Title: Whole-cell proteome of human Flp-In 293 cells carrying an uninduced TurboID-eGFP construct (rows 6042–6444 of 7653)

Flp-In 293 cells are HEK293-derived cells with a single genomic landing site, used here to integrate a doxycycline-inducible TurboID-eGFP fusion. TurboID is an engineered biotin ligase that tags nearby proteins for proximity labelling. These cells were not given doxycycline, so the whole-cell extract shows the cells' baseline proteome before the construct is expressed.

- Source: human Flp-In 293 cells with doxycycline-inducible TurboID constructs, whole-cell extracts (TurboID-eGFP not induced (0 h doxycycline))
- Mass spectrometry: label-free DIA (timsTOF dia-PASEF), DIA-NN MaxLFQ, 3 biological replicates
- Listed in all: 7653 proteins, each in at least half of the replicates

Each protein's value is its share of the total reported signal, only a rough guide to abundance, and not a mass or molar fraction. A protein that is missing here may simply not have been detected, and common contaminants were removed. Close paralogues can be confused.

SLC25A24: 13 ppm; CYLD: 13 ppm; SLC1A1: 13 ppm; ATP9A: 13 ppm; RALA: 13 ppm; GATA4: 13 ppm; KMT2C: 13 ppm; KATNAL1: 13 ppm; ENGASE: 13 ppm; GLMP: 13 ppm; SIRT5: 13 ppm.
ULK1: 13 ppm; MARCHF7: 13 ppm, found in 2 of 3; SMPD4: 13 ppm; NID1: 13 ppm; FGD4: 13 ppm; ANO6: 13 ppm; MOXD1: 13 ppm; SMIM26: 12 ppm; STEAP2: 12 ppm, found in 2 of 3; MAGI3: 12 ppm; PITX2: 12 ppm.
NAB2: 12 ppm; ASXL1: 12 ppm; SH3KBP1: 12 ppm; NOCT: 12 ppm; MTHFSD: 12 ppm; NDUFAF8: 12 ppm; GUF1: 12 ppm; CAMK4: 12 ppm; UIMC1: 12 ppm; LRP1: 12 ppm; PRKD3: 12 ppm.
NELL2: 12 ppm; REEP2: 12 ppm; LRP6: 12 ppm; PPP1R9A: 12 ppm; NBDY: 12 ppm; SPCS1: 12 ppm; UBAC2: 12 ppm; FAM221A: 12 ppm; ARID4A: 12 ppm; RREB1: 12 ppm; AKIRIN1: 12 ppm.
MGRN1: 12 ppm; MBIP: 12 ppm; VRK2: 12 ppm; GNG10: 12 ppm; SMCR8: 12 ppm; LIN7A: 12 ppm; ILRUN: 12 ppm; MECR: 12 ppm; PSRC1: 12 ppm; CNNM4: 12 ppm; MADD: 12 ppm.
R3HDM1: 12 ppm; RAB8B: 12 ppm; CENPS: 12 ppm; ZBTB43: 12 ppm; ATPAF2: 12 ppm; ATN1: 12 ppm; TSC1: 12 ppm; NAPB: 12 ppm; DOCK9: 12 ppm; BAD: 12 ppm; GALNS: 12 ppm.
ABCC1: 12 ppm; PRKRIP1: 12 ppm; SESTD1: 12 ppm; KIRREL1: 12 ppm; MED26: 12 ppm; LRIG2: 12 ppm; MAP9: 12 ppm; SUMF1: 12 ppm; HMGN4: 12 ppm; EPC2: 12 ppm; ARHGAP18: 12 ppm.
CTIF: 12 ppm; FGF2: 12 ppm; MYBL2: 12 ppm; JPH1: 12 ppm; CD109: 12 ppm; PPP1R21: 12 ppm; DIP2C: 12 ppm; RAB27A: 12 ppm; TGFBRAP1: 12 ppm; BCAP29: 12 ppm; SLC16A10: 12 ppm.
ANKS3: 12 ppm; PRKCQ: 12 ppm; KLHL7: 12 ppm; MKRN1: 12 ppm; CPAP: 12 ppm; NTAN1: 12 ppm; ASAP1: 12 ppm; SCAPER: 12 ppm; UXS1: 12 ppm; TMOD1: 12 ppm; LIN37: 12 ppm.
RAB29: 12 ppm; RAB38: 12 ppm; NEK1: 12 ppm; SLC39A6: 12 ppm; PTEN: 12 ppm; RIC8B: 12 ppm; ICMT: 12 ppm; PLPP3: 12 ppm; RNF130: 12 ppm; ANKRD54: 12 ppm; GPAM: 12 ppm.
TIAM1: 12 ppm; RIMS4: 12 ppm, found in 2 of 3; DMAC2L: 12 ppm; YIPF6: 12 ppm; LSM10: 12 ppm; CPEB4: 12 ppm; UBL3: 12 ppm; PAM: 12 ppm; IFT70A: 12 ppm; CCDC34: 12 ppm; PNPLA2: 12 ppm.
HS6ST2: 12 ppm; SYT11: 12 ppm; INPP5F: 12 ppm; CCDC77: 12 ppm; MAP3K6: 12 ppm; PARVB: 12 ppm; DOT1L: 12 ppm; BICD1: 12 ppm; RIC1: 12 ppm; CEP170B: 12 ppm; CLDND1: 12 ppm.
CBX4: 12 ppm; CAMKMT: 12 ppm; ADAM9: 12 ppm; IAH1: 12 ppm; NSMAF: 12 ppm; COQ6: 12 ppm; MTBP: 12 ppm; FAM3A: 12 ppm; DIS3L2: 12 ppm; LMF2: 12 ppm; POT1: 12 ppm.
PIK3R3: 12 ppm; GTF2H5: 12 ppm; USE1: 12 ppm; GHITM: 12 ppm; ZMYM6: 12 ppm; LRRC1: 12 ppm; HELB: 12 ppm; CGNL1: 12 ppm; P4HTM: 12 ppm; GLRX2: 12 ppm; GALT: 12 ppm.
NDUFB5: 12 ppm; NDEL1: 11 ppm; OTULINL: 11 ppm; SNX19: 11 ppm; SH3PXD2B: 11 ppm; CDK11A: 11 ppm; LIX1L: 11 ppm; ZBED1: 11 ppm; BOLA3: 11 ppm; RAD54L2: 11 ppm; NCOA1: 11 ppm.
KBTBD4: 11 ppm; MANEA: 11 ppm; SRGAP1: 11 ppm; ZC3H10: 11 ppm; VASN: 11 ppm; ANKRD46: 11 ppm; ACSS2: 11 ppm; AMOT: 11 ppm; FHIP1B: 11 ppm; FIRRM: 11 ppm; ADARB1: 11 ppm.
ATP11B: 11 ppm; SEPTIN5: 11 ppm, found in 2 of 3; KLHDC2: 11 ppm; HOXA10: 11 ppm; ITGB3BP: 11 ppm; RMND1: 11 ppm; TBL1X: 11 ppm; ZFP91: 11 ppm; ABHD13: 11 ppm; PIGG: 11 ppm; UGT8: 11 ppm.
PLEKHA8: 11 ppm; TMEM38B: 11 ppm; IRAK4: 11 ppm; CYTH1: 11 ppm; KANSL2: 11 ppm; GFPT2: 11 ppm; YPEL5: 11 ppm; MAN1A2: 11 ppm; LLGL2: 11 ppm; DENND5B: 11 ppm; TIMP1: 11 ppm.
REEP3: 11 ppm; LRCH3: 11 ppm; PTPRA: 11 ppm; ZDHHC17: 11 ppm; PHF20L1: 11 ppm; ZNF483: 11 ppm; THAP4: 11 ppm; IGSF3: 11 ppm; VEZT: 11 ppm; TRADD: 11 ppm; TRIM36: 11 ppm.
TMEM126B: 11 ppm; DHRS1: 11 ppm; RALBP1: 11 ppm; RNF187: 11 ppm; CCDC85B: 11 ppm; BANP: 11 ppm; RAB28: 11 ppm; KIAA1217: 11 ppm; AMOTL1: 11 ppm; N4BP2: 11 ppm; SEC22A: 11 ppm.
ARRB1: 11 ppm; SYBU: 11 ppm, found in 2 of 3; CEP78: 11 ppm; RBCK1: 11 ppm; HMGXB4: 11 ppm; BTN2A1: 11 ppm; NHSL3: 11 ppm; TXNDC15: 11 ppm; SPG11: 11 ppm; RETSAT: 11 ppm; VAMP4: 11 ppm.
CCNYL1: 11 ppm; CLK2: 11 ppm; RHOT1: 11 ppm; MIDEAS: 11 ppm; UQCRQ: 11 ppm; ARMC10: 11 ppm; LAMA4: 11 ppm; TAF1B: 11 ppm; C9orf40: 11 ppm; EMSY: 11 ppm; UBR3: 11 ppm.
DGUOK: 11 ppm; CRY1: 11 ppm; CDPF1: 11 ppm; CENPC: 11 ppm; ZHX1: 11 ppm; BMP7: 11 ppm; PRXL2C: 11 ppm; RPS6KC1: 11 ppm; PASK: 11 ppm; RALGAPA2: 11 ppm; SHQ1: 11 ppm.
SMUG1: 11 ppm; HPSE: 11 ppm; STIM2: 11 ppm; RFTN1: 11 ppm; SREK1IP1: 11 ppm; RAB6C: 11 ppm; GPN2: 11 ppm; DAPK1: 11 ppm; STX3: 11 ppm; KSR1: 11 ppm; SGCE: 11 ppm.
LRP4: 11 ppm; RAPGEF2: 11 ppm; BTBD10: 11 ppm; SUMO3: 11 ppm; CEBPZOS: 11 ppm; GPR108: 11 ppm; ODR4: 11 ppm; GPSM2: 11 ppm; PWWP2A: 11 ppm; PKNOX1: 11 ppm; NOVA2: 11 ppm.
NES: 11 ppm; ARID5B: 11 ppm; AOC1: 11 ppm; CLCN3: 11 ppm; NFE2L1: 11 ppm; POP5: 11 ppm; MRPL52: 11 ppm; WDR25: 11 ppm; AIFM2: 11 ppm; FRAS1: 11 ppm, found in 2 of 3; D2HGDH: 11 ppm.
GPC6: 11 ppm; NME6: 11 ppm; UBE2J2: 11 ppm; WWTR1: 11 ppm; COL6A1: 11 ppm; MAPDA: 11 ppm; WNK2: 11 ppm; LMTK2: 11 ppm; FGD1: 11 ppm; ZSCAN18: 11 ppm; LRR1: 11 ppm.
RTL6: 11 ppm; ITPKA: 11 ppm; DNAL1: 11 ppm; CPE: 11 ppm; RDH10: 11 ppm; FOXP4: 11 ppm; TTC17: 11 ppm; TOPORS: 11 ppm; SQLE: 11 ppm; TMBIM6: 11 ppm, found in 2 of 3; PTPMT1: 10 ppm.
PDCD7: 10 ppm; HOMER2: 10 ppm; ERCC6: 10 ppm; CCDC102A: 10 ppm; B9D1: 10 ppm; FEM1A: 10 ppm; RNF141: 10 ppm; EVL: 10 ppm; CYP20A1: 10 ppm, found in 2 of 3; SENP2: 10 ppm; PHYH: 10 ppm.
NCK2: 10 ppm; ZZZ3: 10 ppm, found in 2 of 3; NDUFB6: 10 ppm, found in 2 of 3; MED7: 10 ppm; TBC1D25: 10 ppm; SOWAHC: 10 ppm; NPRL3: 10 ppm; SLC44A1: 10 ppm; POMGNT2: 10 ppm; KAT2A: 10 ppm; MXRA7: 10 ppm.
BAHD1: 10 ppm; LRP11: 10 ppm; MINDY1: 10 ppm; GPAT4: 10 ppm; PYURF: 10 ppm; TMEM132A: 10 ppm; C6orf120: 10 ppm; RAD17: 10 ppm; B4GALT5: 10 ppm; VPS13D: 10 ppm; CRIP2: 10 ppm.
DAB2IP: 10 ppm; CCHCR1: 10 ppm; CA13: 10 ppm; SLC16A9: 10 ppm, found in 2 of 3; PEAK1: 10 ppm; RNF31: 10 ppm; GEN1: 10 ppm; MARF1: 10 ppm; DGKZ: 10 ppm; CBR4: 10 ppm; EPHA3: 10 ppm.
C2CD4C: 10 ppm; PTPRJ: 10 ppm, found in 2 of 3; YIF1A: 10 ppm; CLN3: 10 ppm; GGCX: 10 ppm; KANSL1: 10 ppm; ASAP2: 10 ppm; RAI2: 10 ppm; FAM193A: 10 ppm; DHX32: 10 ppm; NUS1: 10 ppm.
NET1: 10 ppm; LIMCH1: 10 ppm; SDHAF2: 10 ppm; MAN2C1: 10 ppm; MAN1B1: 10 ppm; NFXL1: 10 ppm; OGFOD2: 10 ppm; METTL15: 10 ppm; MSANTD4: 10 ppm; HPS3: 10 ppm; DHRS3: 10 ppm.
PMM1: 10 ppm; HSD17B8: 10 ppm; TECPR2: 10 ppm; NAPRT: 10 ppm; PLCB4: 10 ppm; CHD9: 10 ppm; PDLIM2: 10 ppm; PLXNA2: 10 ppm; STAG1: 10 ppm; ANOS1: 10 ppm; DNAJB14: 10 ppm.
EMB: 10 ppm; KAT5: 10 ppm; GTPBP8: 10 ppm; PDP1: 9.9 ppm; NADSYN1: 9.9 ppm; PPP1R18: 9.9 ppm; PPFIA3: 9.9 ppm; GRIP1: 9.9 ppm; EMILIN3: 9.9 ppm; TAP2: 9.9 ppm, found in 2 of 3; TEX2: 9.9 ppm.
KLHL9: 9.9 ppm; DLX6: 9.9 ppm; CCNL1: 9.9 ppm; LSM11: 9.9 ppm; SIPA1L1: 9.9 ppm; COA5: 9.9 ppm; TSPAN9: 9.8 ppm.